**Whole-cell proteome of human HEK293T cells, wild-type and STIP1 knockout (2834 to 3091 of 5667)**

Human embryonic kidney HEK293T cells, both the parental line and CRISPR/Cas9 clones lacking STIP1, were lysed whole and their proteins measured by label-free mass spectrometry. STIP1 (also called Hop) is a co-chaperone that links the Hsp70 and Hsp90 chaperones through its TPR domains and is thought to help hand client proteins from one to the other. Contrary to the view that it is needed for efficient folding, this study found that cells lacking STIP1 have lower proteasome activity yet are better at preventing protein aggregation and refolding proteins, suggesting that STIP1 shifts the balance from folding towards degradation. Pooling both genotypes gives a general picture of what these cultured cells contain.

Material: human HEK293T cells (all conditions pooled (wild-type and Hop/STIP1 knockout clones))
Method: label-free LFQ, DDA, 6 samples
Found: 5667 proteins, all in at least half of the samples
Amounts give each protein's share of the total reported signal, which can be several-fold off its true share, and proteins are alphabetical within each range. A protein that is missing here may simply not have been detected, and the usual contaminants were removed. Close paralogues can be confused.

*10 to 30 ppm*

| Gene | Accession | Protein |
| --- | --- | --- |
| AARSD1 | Q9BTE6 | Alanyl-tRNA editing protein Aarsd1 |
| ABHD11 | Q8NFV4 | sn-1-specific diacylglycerol lipase ABHD11 |
| ABRAXAS2 | Q15018 | BRISC complex subunit Abraxas 2 |
| ACOT13 | Q9NPJ3 | Acyl-coenzyme A thioesterase 13 |
| ACSF3 | Q4G176 | Malonate--CoA ligase ACSF3, mitochondrial |
| ACTR1B | P42025 | Beta-centractin |
| ACTR5 | Q9H9F9 | Actin-related protein 5 |
| ADD2 | P35612 | Beta-adducin |
| AK6 | Q9Y3D8 | Adenylate kinase isoenzyme 6 |
| AMPD2 | Q01433 | AMP deaminase 2 |
| AP3M1 | Q9Y2T2 | AP-3 complex subunit mu-1 |
| ARFGAP2 | Q8N6H7 | ADP-ribosylation factor GTPase-activating protein 2 |
| ARID1B | Q8NFD5 | AT-rich interactive domain-containing protein 1B |
| ARIH1 | Q9Y4X5 | E3 ubiquitin-protein ligase ARIH1 |
| ARL6IP4 | Q66PJ3 | ADP-ribosylation factor-like protein 6-interacting protein 4 |
| ASS1 | P00966 | Argininosuccinate synthase |
| ATP13A1 | Q9HD20 | Endoplasmic reticulum transmembrane helix translocase |
| ATP6V1H | Q9UI12 | V-type proton ATPase subunit H |
| AURKB | Q96GD4 | Aurora kinase B |
| B4GAT1 | O43505 | Beta-1,4-glucuronyltransferase 1 |
| BAG5 | Q9UL15 | BAG family molecular chaperone regulator 5 |
| BAIAP2 | Q9UQB8 | BAR/IMD domain-containing adapter protein 2 |
| BICD2 | Q8TD16 | Protein bicaudal D homolog 2 |
| BID | P55957 | BH3-interacting domain death agonist |
| BIN1 | O00499 | Myc box-dependent-interacting protein 1 |
| BRAT1 | Q6PJG6 | Integrator complex assembly factor BRAT1 |
| BRCC3 | P46736 | Lys-63-specific deubiquitinase BRCC36 |
| BRD1 | O95696 | Bromodomain-containing protein 1 |
| BRD7 | Q9NPI1 | Bromodomain-containing protein 7 |
| BTAF1 | O14981 | TATA-binding protein-associated factor 172 |
| C8orf82 | Q6P1X6 | UPF0598 protein C8orf82 |
| CBL | P22681 | E3 ubiquitin-protein ligase CBL |
| CC2D1A | Q6P1N0 | Coiled-coil and C2 domain-containing protein 1A |
| CCNB1 | P14635 | G2/mitotic-specific cyclin-B1 |
| CDC123 | O75794 | Translation initiation factor eIF2 assembly protein |
| CDC23 | Q9UJX2 | Cell division cycle protein 23 homolog |
| CEPT1 | Q9Y6K0 | Choline/ethanolaminephosphotransferase 1 |
| CFAP298 | P57076 | Cilia- and flagella-associated protein 298 |
| CGN | Q9P2M7 | Cingulin |
| CHCHD5 | Q9BSY4 | Coiled-coil-helix-coiled-coil-helix domain-containing protein 5 |
| CMC1 | Q7Z7K0 | COX assembly mitochondrial protein homolog |
| CNN2 | Q99439 | Calponin-2 |
| COQ6 | Q9Y2Z9 | Ubiquinone biosynthesis monooxygenase COQ6, mitochondrial |
| COQ8A | Q8NI60 | Atypical kinase COQ8A, mitochondrial |
| COX7C | P15954 | Cytochrome c oxidase subunit 7C, mitochondrial |
| CPT1A | P50416 | Carnitine O-palmitoyltransferase 1, liver isoform |
| CRELD2 | Q6UXH1 | Protein disulfide isomerase CRELD2 |
| CRLF3 | Q8IUI8 | Cytokine receptor-like factor 3 |
| CRNKL1 | Q9BZJ0 | Crooked neck-like protein 1 |
| CTH | P32929 | Cystathionine gamma-lyase |
| CTPS2 | Q9NRF8 | CTP synthase 2 |
| CUL5 | Q93034 | Cullin-5 |
| CWF19L1 | Q69YN2 | CWF19-like protein 1 |
| DAD1 | P61803 | Dolichyl-diphosphooligosaccharide--protein glycosyltransferase subunit DAD1 |
| DAXX | Q9UER7 | Death domain-associated protein 6 |
| DBR1 | Q9UK59 | Lariat debranching enzyme |
| DCTN3 | O75935 | Dynactin subunit 3 |
| DCUN1D1 | Q96GG9 | DCN1-like protein 1 |
| DCUN1D5 | Q9BTE7 | DCN1-like protein 5 |
| DDX28 | Q9NUL7 | Probable ATP-dependent RNA helicase DDX28 |
| DDX31 | F8WAJ0 |  |
| DHODH | Q02127 | Dihydroorotate dehydrogenase (quinone), mitochondrial |
| DHTKD1 | Q96HY7 | 2-oxoadipate dehydrogenase complex component E1 |
| DMAP1 | Q9NPF5 | DNA methyltransferase 1-associated protein 1 |
| DNAJC13 | O75165 | DnaJ homolog subfamily C member 13 |
| DNAJC19 | Q96DA6 | Mitochondrial import inner membrane translocase subunit TIM14 |
| DOCK1 | Q14185 | Dedicator of cytokinesis protein 1 |
| DPM1 | O60762 | Dolichol-phosphate mannosyltransferase subunit 1 |
| DRAP1 | Q14919 | Dr1-associated corepressor |
| DSC2 | Q02487 | Desmocollin-2 |
| DST | Q03001 | Dystonin |
| DUSP3 | P51452 | Dual specificity protein phosphatase 3 |
| DYNC2H1 | Q8NCM8 | Cytoplasmic dynein 2 heavy chain 1 |
| DYNLL2 | Q96FJ2 | Dynein light chain 2, cytoplasmic |
| ECE1 | P42892 | Endothelin-converting enzyme 1 |
| EIF2B1 | Q14232 | Translation initiation factor eIF2B subunit alpha |
| EIF4EBP1 | Q13541 | Eukaryotic translation initiation factor 4E-binding protein 1 |
| EIF4ENIF1 | Q9NRA8 | Eukaryotic translation initiation factor 4E transporter |
| ENO2 | P09104 | Gamma-enolase |
| ENOPH1 | Q9UHY7 | Enolase-phosphatase E1 |
| ESPL1 | Q14674 | Separin |
| EXOC4 | Q96A65 | Exocyst complex component 4 |
| EXOSC1 | Q9Y3B2 | Exosome complex component CSL4 |
| EXOSC9 | Q06265 | Exosome complex component RRP45 |
| FAM3C | Q92520 | Protein FAM3C |
| FDFT1 | P37268 | Squalene synthase |
| FNBP4 | Q8N3X1 | Formin-binding protein 4 |
| GABPA | Q06546 | GA-binding protein alpha chain |
| GALNT1 | Q10472 | Polypeptide N-acetylgalactosaminyltransferase 1 |
| GAMT | Q14353 | Guanidinoacetate N-methyltransferase |
| GINS2 | Q9Y248 | DNA replication complex GINS protein PSF2 |
| GMEB1 | Q9Y692 | Glucocorticoid modulatory element-binding protein 1 |
| GNA13 | Q14344 | Guanine nucleotide-binding protein subunit alpha-13 |
| GNAQ | P50148 | Guanine nucleotide-binding protein G(q) subunit alpha |
| GNL3L | Q9NVN8 | Guanine nucleotide-binding protein-like 3-like protein |
| GPATCH8 | Q9UKJ3 | G patch domain-containing protein 8 |
| GPD1L | Q8N335 | Glycerol-3-phosphate dehydrogenase 1-like protein |
| HDDC3 | Q8N4P3 | Guanosine-3',5'-bis(diphosphate) 3'-pyrophosphohydrolase MESH1 |
| HDGFL3 | Q9Y3E1 | Hepatoma-derived growth factor-related protein 3 |
| HIP1 | O00291 | Huntingtin-interacting protein 1 |
| HOOK1 | Q9UJC3 | Protein Hook homolog 1 |
| IKBKG | Q9Y6K9 | NF-kappa-B essential modulator |
| ILK | Q13418 | Scaffold protein ILK |
| IRF2BP1 | Q8IU81 | Interferon regulatory factor 2-binding protein 1 |
| ISCU | Q9H1K1 | Iron-sulfur cluster assembly enzyme ISCU |
| ISG20L2 | Q9H9L3 | Interferon-stimulated 20 kDa exonuclease-like 2 |
| KIDINS220 | Q9ULH0 | Kinase D-interacting substrate of 220 kDa |
| KLC2 | Q9H0B6 | Kinesin light chain 2 |
| KMT2D | O14686 | Histone-lysine N-methyltransferase 2D |
| L2HGDH | Q9H9P8 | L-2-hydroxyglutarate dehydrogenase, mitochondrial |
| LRATD2 | Q96KN1 | Protein LRATD2 |
| LSM1 | O15116 | U6 snRNA-associated Sm-like protein LSm1 |
| LSM14B | Q9BX40 | Protein LSM14 homolog B |
| LSS | P48449 | Lanosterol synthase |
| LTN1 | O94822 | E3 ubiquitin-protein ligase listerin |
| LZIC | Q8WZA0 | Protein LZIC |
| MALSU1 | Q96EH3 | Mitochondrial assembly of ribosomal large subunit protein 1 |
| MARCHF5 | Q9NX47 | E3 ubiquitin-protein ligase MARCHF5 |
| MCAM | P43121 | Cell surface glycoprotein MUC18 |
| MECR | Q9BV79 | Enoyl-[acyl-carrier-protein] reductase, mitochondrial |
| MED14 | O60244 | Mediator of RNA polymerase II transcription subunit 14 |
| MESD | Q14696 | LRP chaperone MESD |
| MFN2 | O95140 | Mitofusin-2 |
| MICALL1 | Q8N3F8 | MICAL-like protein 1 |
| MMTAG2 | Q9BU76 | Multiple myeloma tumor-associated protein 2 |
| MRPL21 | Q7Z2W9 | Large ribosomal subunit protein bL21m |
| MRPL42 | Q9Y6G3 | Large ribosomal subunit protein mL42 |
| MRPL52 | Q86TS9 | Large ribosomal subunit protein mL52 |
| MRPL55 | Q7Z7F7 | Large ribosomal subunit protein mL55 |
| MRPL58 | Q14197 | Large ribosomal subunit protein mL62 |
| MRPS18C | Q9Y3D5 | Small ribosomal subunit protein bS18m |
| MRPS28 | Q9Y2Q9 | Small ribosomal subunit protein bS1m |
| MT-ATP8 | P03928 | ATP synthase F(0) complex subunit 8 |
| MTIF2 | P46199 | Translation initiation factor IF-2, mitochondrial |
| MVD | P53602 | Diphosphomevalonate decarboxylase |
| NBN | O60934 | Nibrin |
| NCAPH2 | Q6IBW4 | Condensin-2 complex subunit H2 |
| NCBP2 | P52298 | Nuclear cap-binding protein subunit 2 |
| NDC80 | O14777 | Kinetochore protein NDC80 homolog |
| NDUFB1 | O75438 | NADH dehydrogenase [ubiquinone] 1 beta subcomplex subunit 1 |
| NDUFC2 | O95298 | NADH dehydrogenase [ubiquinone] 1 subunit C2 |
| NEFL | P07196 | Neurofilament light polypeptide |
| NFU1 | Q9UMS0 | NFU1 iron-sulfur cluster scaffold homolog, mitochondrial |
| NIP7 | Q9Y221 | 60S ribosome subunit biogenesis protein NIP7 homolog |
| NOA1 | Q8NC60 | Nitric oxide-associated protein 1 |
| NOTCH2 | Q04721 | Neurogenic locus notch homolog protein 2 |
| NQO2 | P16083 | Ribosyldihydronicotinamide dehydrogenase [quinone] |
| NSD3 | Q9BZ95 | Histone-lysine N-methyltransferase NSD3 |
| NTHL1 | P78549 | Endonuclease III-like protein 1 |
| NUBP1 | P53384 | Cytosolic Fe-S cluster assembly factor NUBP1 |
| NUDT1 | P36639 | Oxidized purine nucleoside triphosphate hydrolase |
| NUDT11 | Q96G61 | Diphosphoinositol polyphosphate phosphohydrolase 3-beta |
| NUDT16 | Q96DE0 | U8 snoRNA-decapping enzyme |
| NUMA1 | A0A087WY61 |  |
| NUMB | P49757 | Protein numb homolog |
| ORC2 | Q13416 | Origin recognition complex subunit 2 |
| ORC3 | Q9UBD5 | Origin recognition complex subunit 3 |
| OSBPL9 | Q96SU4 | Oxysterol-binding protein-related protein 9 |
| P3H3 | Q8IVL6 | Prolyl 3-hydroxylase 3 |
| PACSIN3 | Q9UKS6 | Protein kinase C and casein kinase substrate in neurons protein 3 |
| PAIP1 | Q9H074 | Polyadenylate-binding protein-interacting protein 1 |
| PALM2AKAP2 | Q9Y2D5 | PALM2-AKAP2 fusion protein |
| PAPSS2 | O95340 | Bifunctional 3'-phosphoadenosine 5'-phosphosulfate synthase 2 |
| PAWR | Q96IZ0 | PRKC apoptosis WT1 regulator protein |
| PCF11 | O94913 | Pre-mRNA cleavage complex 2 protein Pcf11 |
| PCYT1A | P49585 | Choline-phosphate cytidylyltransferase A |
| PDF | Q9HBH1 | Peptide deformylase, mitochondrial |
| PDXP | Q96GD0 | Chronophin |
| PEF1 | Q9UBV8 | Peflin |
| PHF10 | Q8WUB8 | PHD finger protein 10 |
| PIH1D1 | Q9NWS0 | PIH1 domain-containing protein 1 |
| PITPNA | Q00169 | Phosphatidylinositol transfer protein alpha isoform |
| PLBD2 | Q8NHP8 | Putative phospholipase B-like 2 |
| PLK1 | P53350 | Serine/threonine-protein kinase PLK1 |
| POLD3 | Q15054 | DNA polymerase delta subunit 3 |
| POU2F1 | P14859 | POU domain, class 2, transcription factor 1 |
| PPM1B | O75688 | Protein phosphatase 1B |
| PPP1R9B | Q96SB3 | Neurabin-2 |
| PRKACA | P17612 | cAMP-dependent protein kinase catalytic subunit alpha |
| PRRC1 | Q96M27 | Protein PRRC1 |
| PRUNE1 | Q86TP1 | Exopolyphosphatase PRUNE1 |
| PSME3IP1 | Q9GZU8 | PSME3-interacting protein |
| PTER | Q96BW5 | N-acetyltaurine hydrolase |
| PTK2 | Q05397 | Focal adhesion kinase 1 |
| PTPRF | P10586 | Receptor-type tyrosine-protein phosphatase F |
| RAB11FIP1 | Q6WKZ4 | Rab11 family-interacting protein 1 |
| RAB23 | Q9ULC3 | Ras-related protein Rab-23 |
| RAB5B | P61020 | Ras-related protein Rab-5B |
| RABL3 | Q5HYI8 | Rab-like protein 3 |
| RBFOX2 | O43251 | RNA binding protein fox-1 homolog 2 |
| RBM15B | Q8NDT2 | Putative RNA-binding protein 15B |
| RBM5 | P52756 | RNA-binding protein 5 |
| RELCH | Q9P260 | RAB11-binding protein RELCH |
| REXO2 | Q9Y3B8 | Oligoribonuclease, mitochondrial |
| RHEB | Q15382 | GTP-binding protein Rheb |
| RNMT | O43148 | mRNA cap guanine-N(7) methyltransferase |
| RPS19BP1 | Q86WX3 | Active regulator of SIRT1 |
| RPS6KA1 | Q15418 | Ribosomal protein S6 kinase alpha-1 |
| RPUSD3 | Q6P087 | Mitochondrial mRNA pseudouridine synthase RPUSD3 |
| SALL2 | E7EW59 | Sal-like protein 2 |
| SCARF2 | A0A096LNX8 |  |
| SCYL2 | Q6P3W7 | SCY1-like protein 2 |
| SDR39U1 | Q9NRG7 | Epimerase family protein SDR39U1 |
| SEC11A | P67812 | Signal peptidase complex catalytic subunit SEC11A |
| SEC61G | P60059 | Protein transport protein Sec61 subunit gamma |
| SEH1L | Q96EE3 | Nucleoporin SEH1 |
| SEL1L | Q9UBV2 | Protein sel-1 homolog 1 |
| SELENOO | Q9BVL4 | Protein adenylyltransferase SelO, mitochondrial |
| SHOC2 | Q9UQ13 | Leucine-rich repeat protein SHOC-2 |
| SKIC2 | Q15477 | Superkiller complex protein 2 |
| SLC25A12 | O75746 | Electrogenic aspartate/glutamate antiporter SLC25A12, mitochondrial |
| SLC25A20 | O43772 | Mitochondrial carnitine/acylcarnitine carrier protein |
| SLC38A2 | Q96QD8 | Sodium-coupled neutral amino acid symporter 2 |
| SLC5A6 | Q9Y289 | Sodium-dependent multivitamin transporter |
| SLIT2 | O94813 | Slit homolog 2 protein |
| SMAD3 | P84022 | Mothers against decapentaplegic homolog 3 |
| SMAP2 | Q8WU79 | Stromal membrane-associated protein 2 |
| SMC6 | Q96SB8 | Structural maintenance of chromosomes protein 6 |
| SNCA | P37840 | Alpha-synuclein |
| SP3 | Q02447 | Transcription factor Sp3 |
| SPDL1 | Q96EA4 | Protein Spindly |
| SPIN1 | Q9Y657 | Spindlin-1 |
| SPTY2D1 | Q68D10 | Protein SPT2 homolog |
| SQLE | Q14534 | Squalene monooxygenase |
| STXBP1 | P61764 | Syntaxin-binding protein 1 |
| SUN1 | O94901 | SUN domain-containing protein 1 |
| TAMM41 | Q96BW9 | Phosphatidate cytidylyltransferase, mitochondrial |
| THEM6 | Q8WUY1 | Protein THEM6 |
| TIMM10 | P62072 | Mitochondrial import inner membrane translocase subunit Tim10 |
| TMCO1 | Q9UM00 | Calcium load-activated calcium channel |
| TMED4 | Q7Z7H5 | Transmembrane emp24 domain-containing protein 4 |
| TMEM256 | Q8N2U0 | Transmembrane protein 256 |
| TMEM263 | Q8WUH6 | Transmembrane protein 263 |
| TMX3 | Q96JJ7 | Protein disulfide-isomerase TMX3 |
| TOE1 | Q96GM8 | Target of EGR1 protein 1 |
| TOPBP1 | Q92547 | DNA topoisomerase 2-binding protein 1 |
| TOX4 | O94842 | TOX high mobility group box family member 4 |
| TRABD | Q9H4I3 | TraB domain-containing protein |
| TRAPPC8 | Q9Y2L5 | Trafficking protein particle complex subunit 8 |
| TRMT6 | Q9UJA5 | tRNA (adenine(58)-N(1))-methyltransferase non-catalytic subunit TRM6 |
| UBE2A | P49459 | Ubiquitin-conjugating enzyme E2 A |
| UBE2E2/UBE2E3 | Q96LR5 | Ubiquitin-conjugating enzyme E2 E2 |
| UBE2G2 | P60604 | Ubiquitin-conjugating enzyme E2 G2 |
| UBE2S | Q16763 | Ubiquitin-conjugating enzyme E2 S |
| UBN2 | Q6ZU65 | Ubinuclein-2 |
| UFC1 | Q9Y3C8 | Ubiquitin-fold modifier-conjugating enzyme 1 |
| UPF2 | Q9HAU5 | Regulator of nonsense transcripts 2 |
| UTP11 | Q9Y3A2 | Probable U3 small nucleolar RNA-associated protein 11 |
| VPS4B | O75351 | Vacuolar protein sorting-associated protein 4B |
| VPS53 | Q5VIR6 | Vacuolar protein sorting-associated protein 53 homolog |
| VPS72 | Q15906 | Vacuolar protein sorting-associated protein 72 homolog |
| XRN1 | Q8IZH2 | 5'-3' exoribonuclease 1 |
| ZCCHC9 | Q8N567 | Zinc finger CCHC domain-containing protein 9 |
| ZMAT2 | Q96NC0 | Zinc finger matrin-type protein 2 |
| ZMYM2 | Q9UBW7 | Zinc finger MYM-type protein 2 |
| ZNF318 | Q5VUA4 | Zinc finger protein 318 |
| ZNF512B | Q96KM6 | Zinc finger protein 512B |
| ZNF768 | Q9H5H4 | Zinc finger protein 768 |